**Dual-specificity RNA pseudouridine synthase RluA (rluA) in Escherichia coli**

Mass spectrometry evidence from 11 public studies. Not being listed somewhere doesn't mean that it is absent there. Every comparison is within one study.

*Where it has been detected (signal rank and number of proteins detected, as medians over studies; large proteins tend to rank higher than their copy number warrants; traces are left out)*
• cultured cells | no. 1200 of 2200 (6 studies, 750 to 1700)
• cultured cells (Escherichia coli with Escherichia phage hildybeyeler) | no. 1300 of 2400 (1 study)
• biofilm | no. 1400 of 2400 (1 study)
• cultured cells (Escherichia coli with Escherichia virus T7) | no. 1800 of 2700 (1 study)

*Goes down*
• Escherichia coli K-12 MG1655 cells grown in Gutnick minimal medium and nitrogen-starved for 24 h | hfq deletion vs wild type | 1.7x (n=3)
• Escherichia coli K-12 MG1655 cells in late stationary phase LB culture | tsp deletion vs wild type | 2.1x (n=3)